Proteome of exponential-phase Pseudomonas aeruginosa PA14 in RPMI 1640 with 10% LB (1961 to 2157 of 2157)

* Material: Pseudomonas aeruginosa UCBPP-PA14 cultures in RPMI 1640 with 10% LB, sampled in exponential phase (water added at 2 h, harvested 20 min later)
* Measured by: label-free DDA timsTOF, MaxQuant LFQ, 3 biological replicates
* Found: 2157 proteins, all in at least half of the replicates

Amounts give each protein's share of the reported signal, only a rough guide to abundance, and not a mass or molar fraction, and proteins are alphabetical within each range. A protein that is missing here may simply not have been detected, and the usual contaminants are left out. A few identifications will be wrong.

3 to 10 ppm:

| Gene name | Description |
| --- | --- |
| acsL | Putative acetyl-coa synthetase |
| attL | Putative alcohol dehydrogenase, iron-containing |
| catD | Putative hydrolase |
| creB | Two-component response regulator CreB |
| cysQ | 3(2),5-bisphosphate nucleotidase CysQ |
| fabI | Enoyl-[acyl-carrier-protein] reductase |
| folk | 2-amino-4-hydroxy-6-hydroxymethyldihydropteridine pyrophosphokinase |
| hemD | Uroporphyrinogen-III synthase |
| hpcD | 5-carboxymethyl-2-hydroxymuconate isomerase |
| hutC | Histidine utilization genes repressor protein |
| lnt | Apolipoprotein N-acyltransferase |
| mscL | Large-conductance mechanosensitive channel |
| opgH | Glucans biosynthesis glucosyltransferase H |
| opmD | Outer membrane protein |
| PA14_04290 | Putative integral membrane protein |
| PA14_04660 | Putative signal transduction histidine kinase |
| PA14_06960 | Putative oxidoreductase |
| PA14_07260 | Methyltransferase type 11 domain-containing protein |
| PA14_08460 | Putative 2-nitropropane dioxygenase |
| PA14_11280 | Putative lipoprotein |
| PA14_13190 | PINc domain-containing protein |
| PA14_13650 | Putative sugar phosphatase |
| PA14_16590 | TIGR00266 family protein |
| PA14_17550 | AMP nucleosidase |
| PA14_18210 | Putative deoxyribonuclease, TatD family |
| PA14_26730 | Putative short-chain dehydrogenase |
| PA14_27470 | Putative zinc carboxypeptidase |
| PA14_28830 | ATP-binding protein |
| PA14_29410 | Putative serine/threonine dehydratase |
| PA14_30370 | Sulfurtransferase |
| PA14_30470 | Putative periplasmic aliphatic sulfonate-binding protein |
| PA14_33440 | Putative transcriptional regulator, LysR family |
| PA14_34990 | Putative TonB-dependent receptor |
| PA14_36450 | NAD-dependent epimerase |
| PA14_36605 | Probable glycosyl hydrolase |
| PA14_38340 | Putative ring-cleaving dioxygenase |
| PA14_39110 | Lipoprotein |
| PA14_40880 | Putative aminoglycoside phosphotransferase |
| PA14_41730 | ATP-grasp domain-containing protein |
| PA14_42680 | YncE family protein |
| PA14_43760 | Transporter substrate-binding domain-containing protein |
| PA14_46640 | Probable siderophore receptor |
| PA14_46750 | Exo-alpha-sialidase |
| PA14_47490 | Putative enzyme |
| PA14_48810 | Putative transcriptional regulator, Sir2 family |
| PA14_49280 | Probable transglycolase |
| PA14_50510 | DUF2288 domain-containing protein |
| PA14_50820 | Probable esterase |
| PA14_50880 | Probable outer membrane protein |
| PA14_52280 | Uncharacterized protein |
| PA14_53790 | Probable haloacid dehalogenase |
| PA14_56970 | DUF190 domain-containing protein |
| PA14_58620 | VOC domain-containing protein |
| PA14_63270 | Putative short-chain dehydrogenase |
| PA14_63380 | GrpB family protein |
| PA14_64010 | Putative isopentenyldiphosphate isomerase |
| PA14_65470 | HDOD domain-containing protein |
| PA14_65670 | Putative esterase |
| PA14_66010 | Putative oxidoreductase |
| PA14_68460 | Uncharacterized protein |
| PA14_71700 | Putative acetyltransferase, GNAT family |
| pabB | Aminodeoxychorismate synthase |
| pchP | Phosphorylcholine phosphatase |
| pilE | Type 4 fimbrial biogenesis protein PilE |
| pilR | Two-component response regulator PilR |
| ponA | DD-transpeptidase |
| pstB | Phosphate import ATP-binding protein PstB |
| rhlA | Rhamnosyltransferase chain A |
| rhlR | Acylhomoserine lactone dependent transcriptional regulator |
| rnfH | Protein RnfH |
| rppH | RNA pyrophosphohydrolase |
| secY | Protein translocase subunit SecY |
| thiE | Thiamine-phosphate synthase |
| tis1 | Immune protein Tis1 |
| tonB | Protein TonB |
| ubiH | 2-octaprenyl-6-methoxyphenyl hydroxylase |
| uppS | Ditrans,polycis-undecaprenyl-diphosphate synthase ((2E,6E)-farnesyl-diphosphate specific) |
| ureD | Urease accessory protein UreD |
| yjgR | AAA domain-containing protein |
| yliI | Putative dehydrogenase |
| yliJ | Probable glutathione S-transferase |

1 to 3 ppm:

| Symbol | Protein |
| --- | --- |
| allA | Ureidoglycolate lyase |
| ampR | Transcriptional regulator AmpR |
| asnB | Putative asparagine synthetase, glutamine-hydrolyzing |
| bioD | ATP-dependent dethiobiotin synthetase BioD |
| cca | Multifunctional CCA protein |
| ccmH | Cytochrome c-type biogenesis protein |
| cyp23 | Cytochrome P450 |
| exbD | Putative biopolymer transport protein |
| fixR | Putative short-chain alcohol dehydrogenase |
| fpvB | Type I ferripyoverdine receptor, FpvB |
| gacA | Response regulator GacA |
| gltK | Putative ATP-binding component of ABC transporter |
| hemY | Putative enzyme of heme biosynthesis |
| hmuV | Hemin import ATP-binding protein HmuV |
| hutG | N-formylglutamate amidohydrolase |
| moaE | MPT synthase subunit 2 |
| mocA | Putative oxidoreductase |
| morB | Morphinone reductase |
| motB | Chemotaxis protein MotB |
| mtlE | Putative binding protein component of ABC maltose/mannitol transporter |
| PA14_00310 | Putative peptidyl-prolyl isomerase |
| PA14_01550 | Putative lipoprotein |
| PA14_01940 | Putative RND efflux membrane fusion protein |
| PA14_03350 | Uncharacterized protein |
| PA14_03980 | Putative penicillin amidase |
| PA14_04590 | Phosphoesterase |
| PA14_04810 | Aldehyde dehydrogenase |
| PA14_08050 | Putative tail fiber protein |
| PA14_11350 | Methyltransferase |
| PA14_11580 | Putative racemase |
| PA14_11940 | Lon N-terminal domain-containing protein |
| PA14_13130 | DUF1302 domain-containing protein |
| PA14_13350 | Immunity protein 52 domain-containing protein |
| PA14_13600 | Putative binding protein component of ABC transpor |
| PA14_16610 | Putative lipoprotein |
| PA14_16740 | Putative carboxyvinyl-carboxyphosphonate phosphorylmutase |
| PA14_20980 | Putative short chain dehydrogenas |
| PA14_21530 | Putative ankyrin domain protein |
| PA14_23630 | Putative thioesterase |
| PA14_23670 | Putative bleomycin resistance protein |
| PA14_23700 | Transcriptional regulator, LysR family |
| PA14_24150 | CN hydrolase domain-containing protein |
| PA14_24370 | Alpha/beta hydrolase |
| PA14_24970 | Probable lipid kinase YegS-like |
| PA14_25590 | Putative hydrolase |
| PA14_28050 | Putative methyl-accepting chemotaxis protein |
| PA14_28630 | Putative hydrolase |
| PA14_28880 | Uncharacterized protein |
| PA14_28960 | PhnB-like domain-containing protein |
| PA14_33830 | Transcriptional repressor |
| PA14_34830 | Putative regulatory protein |
| PA14_35790 | Putative homospermidine synthase |
| PA14_35810 | Phage Gp37/Gp68 family protein |
| PA14_38220 | Putative siderophore-interacting protein |
| PA14_43190 | Probable oxidoreductase |
| PA14_46550 | Possible ribonuclease |
| PA14_46770 | YCII-related domain-containing protein |
| PA14_47090 | Serine protease |
| PA14_49530 | DUF2195 family protein |
| PA14_49690 | Probable oxidoreductase |
| PA14_49960 | LprI domain-containing protein |
| PA14_50610 | Probable short-chain dehydrogenase |
| PA14_51320 | Putative beta-barrel assembly-enhancing protease |
| PA14_51490 | Nudix hydrolase domain-containing protein |
| PA14_51600 | Uncharacterized protein |
| PA14_54510 | Probable two-component response regulator |
| PA14_59190 | Uncharacterized protein |
| PA14_59220 | Pyocin S5 |
| PA14_61410 | PhnB-like domain-containing protein |
| PA14_61590 | Putative sugar nucleotide epimerase |
| PA14_62020 | Paraquat-inducible protein B-like protein |
| PA14_63370 | Putative glycine cleavage system H protein |
| PA14_68390 | Putative hydrolase |
| PA14_69110 | Putative oxidoreductase, zinc-binding |
| PA14_71250 | 4-vinyl reductase 4VR domain-containing protein |
| PA14_72760 | Putative beta-lactamase |
| pchH | Putative ATP-binding component of ABC transporter |
| pctB | Chemotactic transducer PctB |
| pgl | 6-phosphogluconolactonase |
| phaC1 | Poly(3-hydroxyalkanoic acid) synthase 1 |
| phaJ3 | Putative (R)-specific enoyl-CoA hydratase |
| phzE1 | Phenazine biosynthesis protein PhzE |
| phzM | Probable phenazine-specific methyltransferase |
| pvdF | Pyoverdine synthetase F |
| pvdH | L-2,4-diaminobutyrate:2-ketoglutarate 4-aminotransferase, PvdH |
| pvdJ | PvdJ |
| rimK | Probable alpha-L-glutamate ligase |
| uhpA | Putative two-component response regulator |
| yadG | Putative ABC transporter, ATP-binding protein |
| yafJ | Putative glutamine amidotransferase |
| ycgB | Putative sporulation protein |
| yciO | Putative SUA5/yciO/yrdC family:Sua5/YciO/YrdC/YwlC protein family |
| yfcY | Putative acyl-CoA thiolase |
| yhiI | Putative membrane fusion protein |
| yjiR | Putative transcriptional regulator, GntR |
| yrbF | Putative ATP-binding component of ABC transporter |

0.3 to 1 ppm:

| Gene | Name |
| --- | --- |
| aprA | Alkaline metalloproteinase |
| arsC | Protein-tyrosine-phosphatase |
| hisC | Putative aminotransferase |
| hvn | Putative halovibrin |
| lap | Aminopeptidase |
| PA14_03190 | DUF2875 domain-containing protein |
| PA14_10560 | DUF934 domain-containing protein |
| PA14_20960 | Putativ isomerase |
| PA14_33730 | Putative dipeptidase |
| PA14_48590 | Methyltransferase domain-containing protein |
| PA14_55810 | Putative two-component response regulator |
| PA14_61190 | Putative hemolysin activation/secretion protein |
| phzF1 | Probable phenazine biosynthesis protein |
| pmrA | Two-component response regulator |
| proX | Putative binding protein component of ABC transporter |
| pvdD | Pyoverdine synthetase D |
| pvdL | PvdL |
| pyoS3A | Pyocin killing protein |

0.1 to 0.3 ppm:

| Gene name | Name |
| --- | --- |
| PA14_14060 | Putative long-chain-fatty-acid-CoA ligase |
| PA14_54540 | Tripartite tricarboxylate transporter substrate binding protein |